## Adamtsl4, ADAMTS-like protein 4, Rattus norvegicus [Q4FZU4]

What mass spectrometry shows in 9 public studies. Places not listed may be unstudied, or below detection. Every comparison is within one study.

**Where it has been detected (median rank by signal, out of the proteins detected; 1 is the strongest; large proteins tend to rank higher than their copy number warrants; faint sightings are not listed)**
biotube graft	rank 600 of 1600 (1 study)
bone marrow mesenchymal stromal cells	rank 1700 of 7300 (1 study)
heart	rank 2800 of 4400 (5 studies, 2500 to 3300)
glomerulus	rank 3800 of 6200 (1 study)

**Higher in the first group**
membrane-enriched fraction of rat L6 myoblast cell line differentiated into myotubes; 3 days of differentiation vs undifferentiated myoblasts: 1.6x (n=3)
membrane-enriched fraction of rat L6 myoblast cell line differentiated into myotubes; 7-day myotubes vs undifferentiated myoblasts: 1.9x (n=3)